## C6orf132 (Uncharacterized protein C6orf132) in Homo sapiens [Q5T0Z8]

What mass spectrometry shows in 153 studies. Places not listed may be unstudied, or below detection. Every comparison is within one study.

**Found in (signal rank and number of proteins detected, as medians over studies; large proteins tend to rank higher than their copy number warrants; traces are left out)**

esophageal epithelium [#110 of 2500 (1 study)]
bronchial epithelial cells (Homo sapiens with Severe acute respiratory syndrome coronavirus 2) [#280 of 5400 (1 study)]
bronchial epithelial cells (Homo sapiens with Severe acute respiratory syndrome-related coronavirus) [#320 of 5400 (1 study)]
bronchial epithelial cells [#480 of 5500 (1 study)]
urothelial cells (Homo sapiens with BK polyomavirus) [#700 of 7500 (1 study)]
urothelial cells [#720 of 7500 (1 study)]
vagina (microbial community with Homo sapiens) [#260 of 520 (1 study)]
esophagus [#820 of 4600 (4 studies, 560 to 4100)]
epidermis of skin equivalent [#760 of 3700 (1 study)]
HaCaT cells (Homo sapiens with Human alphaherpesvirus 1) [#1200 of 5800 (1 study)]
epidermis [#710 of 2100 (2 studies, 630 to 790)]
uterine fluid [#780 of 2400 (1 study)]
RERF-LC-KJ cells [#930 of 3300 (1 study)]
bronchoalveolar lavage fluid [#750 of 2000 (1 study)]
embryoid bodies [#1900 of 9500 (1 study)]
luminal progenitor cells [#1500 of 5800 (1 study)]
pancreatic cancer cell lines [#1200 of 3500 (1 study)]
HaCaT cells [#1800 of 7100 (4 studies, 1200 to 3300)]
AGS cells [#1600 of 5300 (3 studies, 1400 to 2800)]
organotypic epidermis [#1800 of 6700 (1 study)]
saliva [#770 of 1200 (1 study)]
Calu-3 cells (Homo sapiens with Severe acute respiratory syndrome coronavirus 2) [#2100 of 7400 (3 studies, 890 to 2200)]
Calu-3 cells [#2100 of 7400 (2 studies, 2000 to 2200)]
urine [#1100 of 2000 (1 study)]
SU.86.86 cells [#2300 of 7900 (1 study)]
BT-20 cells [#2400 of 8100 (1 study)]
MCF7 and T47D cells [#2300 of 7400 (1 study)]
nasal epithelium ALI culture [#1700 of 4300 (1 study)]
tear fluid [#1300 of 2500 (2 studies, 1200 to 1400)]
MDA-MB-468 cells [#2200 of 6200 (4 studies, 1900 to 3500)]
RCC4 cells [#2200 of 6300 (1 study)]
nasal epithelium ALI culture (Homo sapiens with Severe acute respiratory syndrome coronavirus 2) [#1900 of 4300 (1 study)]
blastocyst [#2200 of 5800 (1 study)]
small airway [#1500 of 2600 (1 study)]
low-grade serous ovarian carcinoma cell lines [#2200 of 5500 (1 study)]
honeycomb cyst airway [#1800 of 3500 (1 study)]
skin organoid epidermis [#2500 of 7100 (1 study)]
mammary xenograft tumor (Homo sapiens with Mus musculus) [#3000 of 8300 (1 study)]
HPAC cells [#2600 of 6100 (1 study)]
gingival crevicular fluid (Homo sapiens with microbial community) [#1700 of 2500 (1 study)]
Caco-2 cells [#2700 of 6300 (2 studies, 2500 to 2900)]
skin [#2300 of 4500 (4 studies, 1500 to 3100)]
MCF10A cells [#2900 of 6800 (4 studies, 1900 to 5100)]
A431 cells [#3100 of 8000 (2 studies, 2500 to 3700)]
embryonic stem cells [#2900 of 6900 (3 studies, 2800 to 3000)]
induced hepatocytes [#2700 of 5900 (1 study)]
SW1990 cells [#3000 of 7000 (1 study)]
pancreas [#2900 of 6300 (2 studies, 1800 to 3900)]
SNU-C5 cells (Homo sapiens with Escherichia coli) [#3500 of 9100 (1 study)]
KM12 cells [#3000 of 6700 (1 study)]
trophoblast stem cells [#2700 of 5200 (2 studies, 1400 to 3900)]
SNU-C5 cells [#3400 of 8000 (1 study)]
cultured breast cell line [#3200 of 6900 (1 study)]
EGI-1 cells [#2900 of 5800 (1 study)]
renal proximal tubular epithelial cells [#3400 of 7500 (1 study)]
LS1034 cells [#3400 of 7900 (1 study)]
Caco-2 cells (Homo sapiens with Severe acute respiratory syndrome coronavirus 2) [#3200 of 6300 (2 studies, 2900 to 3400)]
gastric cancer cell lines [#3500 of 7500 (1 study)]
renal proximal tubular epithelial cells (Homo sapiens with BK polyomavirus) [#3500 of 7500 (1 study)]
NCI-H292 cells [#3200 of 6000 (1 study)]
NCI-H1568 cells [#3500 of 7200 (1 study)]
colorectal cancer organoids [#3400 of 6200 (1 study)]
DLD-1 cells [#4000 of 8900 (3 studies, 3800 to 4500)]
intestinal epithelial cell monolayers [#3200 of 5500 (1 study)]
trophectoderm-like cells [#4000 of 8600 (1 study)]
ARPE-19 cells [#3900 of 8300 (1 study)]
transplanted colon organoids [#3500 of 6700 (1 study)]
head and neck squamous cell carcinoma tumor [#4200 of 9200 (1 study)]
jejunal enterocytes [#3400 of 6200 (1 study)]
Panc 10.05 cells [#3200 of 5500 (1 study)]
MCF7 cells [#3900 of 7800 (5 studies, 2900 to 5200)]
KYSE-270 cells [#4000 of 8300 (1 study)]
intestinal organoid monolayers (Homo sapiens with microbial community) [#3500 of 6300 (1 study)]
induced pluripotent stem cells [#4000 of 7800 (8 studies, middle half 3300 to 4500)]
tumor [#3600 of 6200 (1 study)]
Huh7 cells [#4500 of 9500 (2 studies, 2400 to 6500)]
VCaP cells [#3600 of 6300 (2 studies, 3100 to 4200)]
foreskin fibroblasts [#4400 of 9000 (1 study)]
MDA-MB-231 cells [#4200 of 7900 (4 studies, 1600 to 6200)]
HUVEC [#4200 of 7700 (2 studies, 3400 to 5000)]
LS180 cells [#5000 of 11000 (1 study)]
Ishikawa cells [#4000 of 6800 (1 study)]
colon goblet cells [#4000 of 6800 (1 study)]
colon organoids [#4200 of 7400 (1 study)]
BT-474 cells [#3800 of 6100 (3 studies, 3600 to 4000)]
EBC-1 cells [#4100 of 7100 (1 study)]
jejunal enteroids [#4100 of 6700 (1 study)]
OE33 cells [#3700 of 5500 (1 study)]
ovarian tumor [#4300 of 7300 (1 study)]
2-cell embryo [#3900 of 6100 (1 study)]
N/TERT-1 keratinocytes [#4200 of 6900 (1 study)]
enteroids [#4000 of 6300 (1 study)]
jejunal mucosa [#4100 of 6400 (1 study)]
prostate cancer cells [#5100 of 9600 (1 study)]
HT-29 cells [#5000 of 9100 (3 studies, 3400 to 5900)]
breast tumor [#4300 of 6700 (1 study)]
HCT116 cells [#4800 of 8300 (3 studies, 3500 to 6200)]
T47D cells [#4500 of 6900 (1 study)]
hESC-derived organoids [#4600 of 7200 (1 study)]
kidney tubular epithelial cells [#5300 of 9200 (1 study)]
MFM223 and MDA-MB-231 cells [#4700 of 6900 (1 study)]
iPSC-derived endothelial cells [#4600 of 6700 (1 study)]
SW480 cells [#5300 of 8500 (2 studies, 5100 to 5500)]
SW1463 cells [#5400 of 8600 (1 study)]
RKO cells [#4900 of 7000 (1 study)]
HEK293 cells [#5700 of 9000 (2 studies, 4300 to 7100)]
iPSC-derived cardiomyocytes [#6400 of 11000 (1 study)]
1321N1 cells [#6500 of 11000 (1 study)]
SK-MEL-28 cells [#6600 of 11000 (1 study)]

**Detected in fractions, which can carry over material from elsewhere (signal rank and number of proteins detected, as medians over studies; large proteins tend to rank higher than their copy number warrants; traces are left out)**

bronchial epithelial cells, mucus [#670 of 4000 (1 study)]
nasal epithelial cells, mucus [#740 of 4000 (1 study)]

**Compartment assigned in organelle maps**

nucleus [NCI-H1975 cells, CFBE41o- cells]
actin cytoskeleton, cytosol [HEK293 cells]

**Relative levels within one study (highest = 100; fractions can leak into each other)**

stomach cancer cell lines 100, prostate cancer cell lines 86, upper aerodigestive tract cancer cell lines 80, esophagus cancer cell lines 69, down to central nervous system cancer cell lines 11
HCC1937 cells 100, HCC1187 cells 75, HCC1954 cells 67, HCC70 cells 58, down to BT-549 cells 27
HCC1419 cells 100, BT-20 cells 97, T47D cells 94, SUM149PT cells 90, down to MDA-MB-157 cells 37
HCC1937 cells 100, MDA-MB-468 cells 91, HCC1599 cells 68, MDA-MB-453 cells 55, down to BT-549 cells 33
induced pluripotent stem cells 100, HT-29 cells 77, RKO cells 36
embryonic stem cells 100, foreskin fibroblasts 59, embryoid bodies 54
embryonic stem cells 100, embryoid bodies 68, foreskin fibroblasts 53
SU.86.86 cells 100, KYSE-270 cells 32
SNU-387 cells 100, HuH-1 cells 50, PH5CH hepatocytes 38, Huh7 cells 37, down to HepG2 cells 16
A431 cells 100, MCF7 cells 44, NCI-H1975 cells 16
HPAC cells 100, SW1990 cells 79, Panc 10.05 cells 58, AsPC-1 cells 23, down to PANC-1 cells 1
SNU-387 cells 100, PH5CH-LTm cells 53, HuH-1 cells 51, PH5CM-LTb1 cells 50, down to HepG2 cells 16

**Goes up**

primary normal human bronchial epithelial cells (NHBE) grown in culture | SARS-CoV infection vs mock, both vehicle-treated | 1.7-fold (n=6)
primary normal human bronchial epithelial cells (NHBE) grown in culture | SARS-CoV-2 infection vs mock, both vehicle-treated | 1.9-fold (n=6)
differentiated epithelial cells of human colon organoids grown in vitro vs stem cells of human colon organoids grown in vitro | differentiated cells vs stem cells | 1.6-fold (n=3)
microdissected parenchymal regions of pancreas from pancreatic ductal adenocarcinoma patients | neoplastic parenchyma vs histologically healthy acinar parenchyma | 3.8-fold (n=9)
hepatic progenitor cells (day 9 of differentiation) derived from human embryonic stem cells | HNF4A DNA-binding domain deletion vs wild type, at day 9 | quantified only in Day 9 DBD mutant (n=4)
human HT29 colorectal cancer cells | PHD2 and GSTP1 double knockout vs control | 1.5-fold (n=3)
human Huh7 cells | 10 µM DUBTAC A1 (48 h) vs DMSO | 2.7-fold (n=3)
human induced pluripotent stem cells 201B7 vs human dermal fibroblasts HDF1388 in culture | iPSC 201B7 vs parental dermal fibroblasts | 4.2-fold (n=3)
human Ff-I01 iPSCs differentiated into hepatocyte-like cells in 2D culture | day 17 of differentiation vs day 0 iPSCs | 2.1-fold (n=2)
human Ff-I01 iPSCs differentiated into hepatocyte-like cells in 2D culture | day 21 of differentiation vs day 0 iPSCs | 2.7-fold (n=3)
human LNCaP cells grown in charcoal-stripped serum medium | 10 nM R1881 vs ethanol vehicle | 2.1-fold (n=3)
human MDA-MB-231 breast cancer cells | palbociclib (7 days) vs DMSO, in serum-containing medium | 2.4-fold (n=2)
human MDA-MB-231 breast cancer cells | palbociclib (7 days) vs DMSO, serum-free medium for the last 24 h | 1.7-fold (n=3)
pancreatic cells differentiated in vitro from human embryonic stem cell line HUES8 | day 59 duct-like organoids vs day 13 pancreatic progenitors | 1.3-fold (n=3)
human SKOV3-IP1 ovarian cancer cells | 500 nM decitabine vs untreated | 3.5-fold (n=3)

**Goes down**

human 22Rv1 prostate cancer cells vs human RWPE-1 benign prostate epithelial cells | 22Rv1 prostate cancer cells vs benign RWPE-1 cells, both in MEM | 14-fold (n=3)
10-week cortical organoids differentiated from human induced pluripotent stem cells vs human induced pluripotent stem cells (UCLiOO017-A-1 line) | cortical organoids (IDMA medium) vs undifferentiated iPSCs | quantified only in iPSC (n=3)
embryoid bodies differentiated from human hi12 iPSCs vs human hi12 induced pluripotent stem cells | embryoid bodies vs iPSCs | 5.3-fold (n=3)
embryoid bodies differentiated from human H9 embryonic stem cells vs human H9 embryonic stem cells | embryoid body differentiation vs undifferentiated stem cells | 1.9-fold (n=3)
embryoid bodies differentiated from human HS980 embryonic stem cells vs human HS980 embryonic stem cells | embryoid body differentiation vs undifferentiated stem cells | 1.5-fold (n=3)
esophageal biopsies from people | active eosinophilic esophagitis vs controls without active disease | 1.7-fold (n=15)
esophageal biopsies from humans | Barrett's esophagus vs normal esophagus | 2.6-fold (n=5)
human hiPSC-derived Ngn2-induced neurons vs human hiPSCs | Ngn2-induced neurons (18 days) vs hiPSCs | 24-fold (n=2)
H9 human embryonic stem cells differentiating into induced neurons by NGN2 induction | day 1 vs day 0 of neuronal differentiation | 1.7-fold (n=2)
H9 human embryonic stem cells differentiating into induced neurons by NGN2 induction | day 2 vs day 0 of neuronal differentiation | 6.2-fold (n=2)
H9 human embryonic stem cells differentiating into induced neurons by NGN2 induction | day 4 vs day 0 of neuronal differentiation | 28-fold (n=2)
H9 human embryonic stem cells differentiating into induced neurons by NGN2 induction | day 6 vs day 0 of neuronal differentiation | 71-fold (n=2); this study has 3 more such comparisons
human iPSC-derived cells carrying doxycycline-inducible NGN2, cultured feeder-free | day 7 of neuronal induction vs undifferentiated iPSCs | quantified only in iPSC (n=3)
human iPSC-derived cells carrying doxycycline-inducible NGN2, cultured feeder-free | day 14 of neuronal induction vs undifferentiated iPSCs | quantified only in iPSC (n=3)
human KOLF2.1J iPSCs differentiated into neurons in culture | day 3 of neuronal differentiation vs undifferentiated iPSCs | quantified only in day 0 (n=5)
human KOLF2.1J iPSCs differentiated into neurons in culture | day 7 of neuronal differentiation vs undifferentiated iPSCs | 13-fold (n=5)
human KOLF2.1J iPSCs differentiated into neurons in culture | day 10 of neuronal differentiation vs undifferentiated iPSCs | 12-fold (n=5)
human KOLF2.1J iPSCs differentiated into neurons in culture | day 14 of neuronal differentiation vs undifferentiated iPSCs | quantified only in day 0 (n=5)
human KOLF2.1J iPSCs differentiated into neurons in culture | day 28 of neuronal differentiation vs undifferentiated iPSCs | quantified only in day 0 (n=5)
human NGN3-inducible iPSC-derived neurons (NGN3m line) differentiated in culture | day 3 vs day 0 of doxycycline-induced NGN3 differentiation | quantified only in Day 0 (n=3)
human NGN3-inducible iPSC-derived neurons (NGN3m line) differentiated in culture | day 5 vs day 0 of doxycycline-induced NGN3 differentiation | quantified only in Day 0 (n=3)
human Ff-I01 iPSCs differentiated into hepatocyte-like cells in 2D culture | day 4 of differentiation vs day 0 iPSCs | 1.5-fold (n=2)
human LNCaP prostate cancer cells vs human RWPE-1 benign prostate epithelial cells | LNCaP prostate cancer cells vs benign RWPE-1 cells, both in MEM | 4.8-fold (n=3)
human LNCaP cells | compound T (48 h) vs DMSO | 1.8-fold (n=3)
airway cells laser-microdissected from human lung tissue sections | fibrotic uninvolved airways vs non-fibrotic control airways | quantified only in Non-fibrotic (n=6)
human MCF-7 breast cancer cells FACS-sorted from 3D spheroids | co-culture with neural progenitor cells vs spheroids alone | 1.5-fold (n=4)
human MCF7 breast cancer cells | STARD7 shRNA knockdown vs control shRNA | 4.6-fold (n=3)
human MCF7 breast cancer cells | long-term estrogen-deprived (LTED) vs parental, both serum-starved and unstimulated | 2.4-fold (n=3)
human MCF7 breast cancer cells | tamoxifen-resistant (TAMR) vs parental, both serum-starved and unstimulated | 2.1-fold (n=3)
human MCF7 breast cancer cells | long-term estrogen-deprived (LTED) cells in their own estrogen-free medium vs parental cells in normal medium | 2.5-fold (n=3)
human MCF7 breast cancer cells | tamoxifen-resistant (TAMR) cells with 4-hydroxytamoxifen vs parental cells in normal medium | 1.9-fold (n=3)
human MCF7 breast cancer cells | long-term estrogen deprivation vs parental regular medium | 3.2-fold (n=3)
human NCI-H1944 lung adenocarcinoma cells | IFN-γ (48 h) vs no IFN-γ, both with negative control siRNA | 1.4-fold (n=3)
human NCI-H1944 lung adenocarcinoma cells | IFN-γ (48 h) vs no IFN-γ, both with PTP4A1 siRNA | 1.5-fold (n=3)
human PC3 prostate cancer cells vs human RWPE-1 benign prostate epithelial cells | PC3 prostate cancer cells vs benign RWPE-1 cells, both in MEM | 3.6-fold (n=3)
human RWPE-1 benign prostate epithelial cells | KSFM vs MEM culture medium in RWPE-1 cells | 2.9-fold (n=3)
full-thickness skin biopsies from leg wounds of healthy older adults | 2 days after wounding vs 1 day after wounding | 1.8-fold (n=14)
full-thickness skin biopsies from leg wounds of healthy older adults | 7 days after wounding vs 1 day after wounding | 2.1-fold (n=14)
human SW620 colorectal adenocarcinoma cells vs human SW480 colorectal adenocarcinoma cells | SW620 vs SW480 cells | 1.5-fold (n=3)

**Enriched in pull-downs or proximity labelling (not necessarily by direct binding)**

anti-HA pull-downs from human A375 melanoma cells | HA-EDEM2 pull-down vs empty vector pull-down | 5.3-fold (n=3)
immunoprecipitates from human HCT116 colon carcinoma cells | anti-p62 immunoprecipitation vs IgG control, parental cells with DMSO | quantified only in WT p62 DMSO (n=4)
streptavidin pull-downs from human Flp-In T-REx HEK293 cells expressing BirA* fusion proteins, treated with tetracycline and biotin | EPHB6-BirA*-FLAG pull-down vs YFP-BirA*-FLAG control | quantified only in EPHB6 bait (n=3)
anti-MFN2 immunoprecipitations from human MShef11 embryonic stem cells vs anti-IgG control immunoprecipitations from human MShef11 embryonic stem cells | MFN2 pull-down vs IgG control pull-down, in wild-type cells | 2.1-fold (n=3)

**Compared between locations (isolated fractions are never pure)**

Homo sapiens | cultured fibroblasts vs cultured keratinocytes | quantified only in keratinocytes (n=5)
Homo sapiens | fibroblasts vs iPSCs | 9-fold lower (n=3)
Homo sapiens | foreskin fibroblasts vs H9 embryonic stem cells | 1.7-fold lower (n=3)
Homo sapiens | foreskin fibroblasts vs HS980 embryonic stem cells | 1.9-fold lower (n=3)
Homo sapiens | HepG2 cells vs PH5CH hepatocytes | 2.3-fold lower (n=3)
Homo sapiens | HUVECs vs iPSCs | 7-fold higher (n=3)
Homo sapiens | PC3 vs 22RV1 cells, both vehicle controls in full medium | quantified only in 22RV1 control (n=2)
Homo sapiens | RKO cells vs iPSCs | 2.8-fold lower (n=3)

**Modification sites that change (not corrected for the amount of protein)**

S1011 phosphorylation (Q5T0Z8): human NCI-H358 lung cancer cells | MRTX1257 (24 h) vs DMSO | 1.4-fold higher (n=4)
S1011 phosphorylation (Q5T0Z8): human pluripotent stem cells differentiating into cerebral organoids | 1 day vs 0 min of differentiation | 1.3-fold lower (n=4)
S1011 phosphorylation (Q5T0Z8): human pluripotent stem cells differentiating into cerebral organoids | 4 days vs 0 min of differentiation | 2.4-fold lower (n=4)
S1011 phosphorylation (Q5T0Z8): human pluripotent stem cells differentiating into cerebral organoids | 8 days vs 0 min of differentiation | 3.3-fold lower (n=4)
S1011 phosphorylation (Q5T0Z8): human SW837 colorectal cancer cells | MRTX1257 (24 h) vs DMSO | 1.3-fold higher (n=4)
S1011 phosphorylation (Q5T0Z8): human SW837 colorectal cancer cells | MRTX1257 (72 h) vs DMSO | 1.6-fold higher (n=4)
S1087 phosphorylation (Q5T0Z8): human BT-474 cells | 10% serum (10 min) vs untreated | 29-fold lower (n=4)
S1087 phosphorylation (Q5T0Z8): human HaCaT cells | 10% serum (10 min) vs untreated | 160-fold higher (n=4)
S1139 phosphorylation (Q5T0Z8): human BT-474 cells | 10% serum (10 min) vs untreated | 43-fold lower (n=4)
S1151 phosphorylation (Q5T0Z8): human DLD-1 cells | 10% serum (10 min) vs untreated | 21-fold lower (n=4)
S1160 phosphorylation (Q5T0Z8): human BT-474 cells | 10% serum (10 min) vs untreated | 3.2-fold lower (n=4)
S1160 phosphorylation (Q5T0Z8): human HaCaT cells | 10% serum (10 min) vs untreated | 1.9-fold lower (n=4)
S1160 phosphorylation (Q5T0Z8): human SW837 colorectal cancer cells | MRTX1257 (72 h) vs DMSO | 1.4-fold higher (n=4)
S260 phosphorylation (Q5T0Z8): human pluripotent stem cells differentiating into cerebral organoids | 4 days vs 0 min of differentiation | 3.4-fold lower (n=4)
S260 phosphorylation (Q5T0Z8): human pluripotent stem cells differentiating into cerebral organoids | 8 days vs 0 min of differentiation | 4.9-fold lower (n=4)
S275 phosphorylation (Q5T0Z8): human BT-474 cells | 10% serum (10 min) vs untreated | 2.2-fold higher (n=4)
S275 phosphorylation (Q5T0Z8): human NCI-H358 lung cancer cells | MRTX1257 (24 h) vs DMSO | 1.7-fold higher (n=4)
S275 phosphorylation (Q5T0Z8): human pluripotent stem cells differentiating into cerebral organoids | 4 days vs 0 min of differentiation | 2.6-fold lower (n=4)
S275 phosphorylation (Q5T0Z8): human pluripotent stem cells differentiating into cerebral organoids | 8 days vs 0 min of differentiation | 3.4-fold lower (n=4)
S275 phosphorylation (Q5T0Z8): human SW837 colorectal cancer cells | MRTX1257 (24 h) vs DMSO | 1.5-fold higher (n=4)
S275 phosphorylation (Q5T0Z8): human SW837 colorectal cancer cells | MRTX1257 (72 h) vs DMSO | 1.8-fold higher (n=4)
S279 phosphorylation (Q5T0Z8): human BT-474 cells | 10% serum (10 min) vs untreated | 2.2-fold higher (n=4)
S279 phosphorylation (Q5T0Z8): human PANC-1 pancreatic carcinoma cells | vvDD-IL2 vaccinia virus infection vs mock | 1.3-fold higher (n=4)
S279 phosphorylation (Q5T0Z8): human pluripotent stem cells differentiating into cerebral organoids | 4 days vs 0 min of differentiation | 3.4-fold lower (n=4)
S279 phosphorylation (Q5T0Z8): human pluripotent stem cells differentiating into cerebral organoids | 8 days vs 0 min of differentiation | 4-fold lower (n=4)
S279 phosphorylation (Q5T0Z8): orthotopic xenograft tumours of human HPAF-II pancreatic cancer cells in NSG mice | ETC-159 (56 h) vs vehicle | 2.6-fold higher (n=5)
S314 phosphorylation (Q5T0Z8): human BT-474 cells | 10% serum (10 min) vs untreated | 29-fold lower (n=4)
S350 phosphorylation (Q5T0Z8): human DLD-1 cells | 10% serum (10 min) vs untreated | 18-fold higher (n=4)
S373 phosphorylation (Q5T0Z8): human NCI-H358 lung cancer cells | MRTX1257 (24 h) vs DMSO | 1.5-fold higher (n=4)
S373 phosphorylation (Q5T0Z8): human NCI-H358 lung cancer cells | MRTX1257 (72 h) vs DMSO | 1.8-fold higher (n=4)
S373 phosphorylation (Q5T0Z8): human PANC-1 pancreatic carcinoma cells | vvDD-IL2 vaccinia virus infection vs mock | 1.5-fold higher (n=4)
S373 phosphorylation (Q5T0Z8): human pluripotent stem cells differentiating into cerebral organoids | 1 day vs 0 min of differentiation | 1.6-fold lower (n=4)
S373 phosphorylation (Q5T0Z8): human pluripotent stem cells differentiating into cerebral organoids | 4 days vs 0 min of differentiation | 2.2-fold lower (n=4)
S373 phosphorylation (Q5T0Z8): human pluripotent stem cells differentiating into cerebral organoids | 8 days vs 0 min of differentiation | 2.9-fold lower (n=4)
S436 phosphorylation (Q5T0Z8): human pluripotent stem cells differentiating into cerebral organoids | 1 day vs 0 min of differentiation | 1.5-fold lower (n=4)
S436 phosphorylation (Q5T0Z8): human pluripotent stem cells differentiating into cerebral organoids | 4 days vs 0 min of differentiation | 6.6-fold lower (n=4)
S436 phosphorylation (Q5T0Z8): human pluripotent stem cells differentiating into cerebral organoids | 8 days vs 0 min of differentiation | 15-fold lower (n=4)
S438 phosphorylation (Q5T0Z8): human NCI-H358 lung cancer cells | MRTX1257 (24 h) vs DMSO | 1.6-fold higher (n=4)
S438 phosphorylation (Q5T0Z8): human NCI-H358 lung cancer cells | MRTX1257 (72 h) vs DMSO | 1.8-fold higher (n=4)
S438 phosphorylation (Q5T0Z8): human HaCaT cells | 10% serum (10 min) vs untreated | 1.7-fold lower (n=4)
S438 phosphorylation (Q5T0Z8): human pluripotent stem cells differentiating into cerebral organoids | 4 days vs 0 min of differentiation | 2.7-fold lower (n=4)
S438 phosphorylation (Q5T0Z8): human pluripotent stem cells differentiating into cerebral organoids | 8 days vs 0 min of differentiation | 3.1-fold lower (n=4)
S438 phosphorylation (Q5T0Z8): human SW837 colorectal cancer cells | MRTX1257 (72 h) vs DMSO | 2-fold higher (n=4)
S558 phosphorylation (Q5T0Z8): human NCI-H358 lung cancer cells | MRTX1257 (72 h) vs DMSO | 1.6-fold higher (n=4)
S558 phosphorylation (Q5T0Z8): human HaCaT cells | 10% serum (10 min) vs untreated | 3.1-fold lower (n=4)
S558 phosphorylation (Q5T0Z8): human pluripotent stem cells differentiating into cerebral organoids | 8 days vs 0 min of differentiation | 1.5-fold lower (n=4)
S558 phosphorylation (Q5T0Z8): human SW837 colorectal cancer cells | MRTX1257 (24 h) vs DMSO | 1.4-fold higher (n=4)
S558 phosphorylation (Q5T0Z8): human SW837 colorectal cancer cells | MRTX1257 (72 h) vs DMSO | 1.8-fold higher (n=4)
S736 phosphorylation (Q5T0Z8): human NCI-H358 lung cancer cells | MRTX1257 (72 h) vs DMSO | 2.3-fold higher (n=4)
S736 phosphorylation (Q5T0Z8): human OVCAR5 ovarian cancer cells | cisplatin for 24 h vs untreated, V5-CT45 cells | 2.3-fold lower (n=4)
S736 phosphorylation (Q5T0Z8): human pluripotent stem cells differentiating into cerebral organoids | 4 days vs 0 min of differentiation | 2.2-fold lower (n=4)
S736 phosphorylation (Q5T0Z8): human pluripotent stem cells differentiating into cerebral organoids | 8 days vs 0 min of differentiation | 2.4-fold lower (n=4)
S736 phosphorylation (Q5T0Z8): human SW837 colorectal cancer cells | MRTX1257 (72 h) vs DMSO | 1.3-fold higher (n=4)
S759 phosphorylation (Q5T0Z8): human DLD-1 cells | 10% serum (10 min) vs untreated | 80-fold lower (n=4)
S906 phosphorylation (Q5T0Z8): human pluripotent stem cells differentiating into cerebral organoids | 8 days vs 0 min of differentiation | 2.5-fold lower (n=4)
S969 phosphorylation (Q5T0Z8): human pluripotent stem cells differentiating into cerebral organoids | 4 days vs 0 min of differentiation | 1.9-fold lower (n=4)
S969 phosphorylation (Q5T0Z8): human pluripotent stem cells differentiating into cerebral organoids | 8 days vs 0 min of differentiation | 2.5-fold lower (n=4)
S969 phosphorylation (Q5T0Z8): human SW837 colorectal cancer cells | MRTX1257 (72 h) vs DMSO | 1.7-fold higher (n=4)
T10 phosphorylation (Q5T0Z8): human HaCaT cells | 10% serum (10 min) vs untreated | 3.9-fold higher (n=4)
T297 phosphorylation (Q5T0Z8): human 5637 bladder cancer cells | hypoxia and glucose deprivation vs normoxia and glucose-replete | 3.3-fold higher (n=3)
T297 phosphorylation (Q5T0Z8): human HaCaT cells | 10% serum (10 min) vs untreated | 2.5-fold higher (n=4)
T297 phosphorylation (Q5T0Z8): human pluripotent stem cells differentiating into cerebral organoids | 8 days vs 0 min of differentiation | 1.3-fold lower (n=4)
T66 and/or T68 phosphorylation (Q5T0Z8): human OVCAR5 ovarian cancer cells | cisplatin for 24 h vs untreated, V5-CT45 cells | quantified only in CT45 cisplatin 24h (n=4)
T661 phosphorylation (Q5T0Z8): human SW-480 colorectal adenocarcinoma cells | LB-100 (4 µM, 12 h) vs untreated | 1.7-fold higher (n=4)
T671 phosphorylation (Q5T0Z8): human PANC-1 pancreatic carcinoma cells | vvDD-IL2 vaccinia virus infection vs mock | 1.6-fold lower (n=4)
T671 phosphorylation (Q5T0Z8): human pluripotent stem cells differentiating into cerebral organoids | 1 day vs 0 min of differentiation | 1.6-fold lower (n=4)
T671 phosphorylation (Q5T0Z8): human pluripotent stem cells differentiating into cerebral organoids | 4 days vs 0 min of differentiation | 3-fold lower (n=4)
T671 phosphorylation (Q5T0Z8): human pluripotent stem cells differentiating into cerebral organoids | 8 days vs 0 min of differentiation | 3.6-fold lower (n=4)
T68 phosphorylation (Q5T0Z8): human HaCaT cells | 10% serum (10 min) vs untreated | 1.9-fold higher (n=4)
T68 phosphorylation (Q5T0Z8): human pluripotent stem cells differentiating into cerebral organoids | 4 days vs 0 min of differentiation | 2.2-fold lower (n=4)
T68 phosphorylation (Q5T0Z8): human pluripotent stem cells differentiating into cerebral organoids | 8 days vs 0 min of differentiation | 2.1-fold lower (n=4)
T680 phosphorylation (Q5T0Z8): human pluripotent stem cells differentiating into cerebral organoids | 4 days vs 0 min of differentiation | 3.1-fold lower (n=4)
T680 phosphorylation (Q5T0Z8): human pluripotent stem cells differentiating into cerebral organoids | 8 days vs 0 min of differentiation | 3.6-fold lower (n=4)
T681 phosphorylation (Q5T0Z8): human DLD-1 cells | 10% serum (10 min) vs untreated | 2.2-fold lower (n=4)
T681 phosphorylation (Q5T0Z8): human PANC-1 pancreatic carcinoma cells | vvDD-IL2 vaccinia virus infection vs mock | 1.3-fold lower (n=4)
T681 phosphorylation (Q5T0Z8): human pluripotent stem cells differentiating into cerebral organoids | 4 days vs 0 min of differentiation | 2.1-fold lower (n=4)
T681 phosphorylation (Q5T0Z8): human pluripotent stem cells differentiating into cerebral organoids | 8 days vs 0 min of differentiation | 2.5-fold lower (n=4)
Y1158 phosphorylation (Q5T0Z8): human DLD-1 cells | 10% serum (10 min) vs untreated | 2.5-fold lower (n=4)
Y1158 phosphotyrosine (Q5T0Z8): orthotopic xenograft tumours of human HPAF-II pancreatic cancer cells in NSG mice | ETC-159 (56 h) vs vehicle | 1.9-fold higher (n=5)
Y1177 phosphotyrosine (Q5T0Z8): orthotopic xenograft tumours of human HPAF-II pancreatic cancer cells in NSG mice | ETC-159 (56 h) vs vehicle | 1.5-fold higher (n=5)
Y769 phosphotyrosine (Q5T0Z8): orthotopic xenograft tumours of human HPAF-II pancreatic cancer cells in NSG mice | ETC-159 (56 h) vs vehicle | 2.1-fold higher (n=5)